**LOC_Os03g40830, Cucumisin-like serine protease, putative, expressed, Oryza sativa**

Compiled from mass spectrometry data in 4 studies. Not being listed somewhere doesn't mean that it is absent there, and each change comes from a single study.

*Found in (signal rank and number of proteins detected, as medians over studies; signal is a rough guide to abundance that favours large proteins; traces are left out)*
shoot (Oryza sativa with Rhizoctonia solani) [rank 540 of 4300 (1 study)]
shoot [rank 560 of 4300 (1 study)]
leaf [rank 630 of 2900 (3 studies, 600 to 1300)]
leaf (Oryza sativa with Magnaporthe oryzae) [rank 830 of 2300 (1 study)]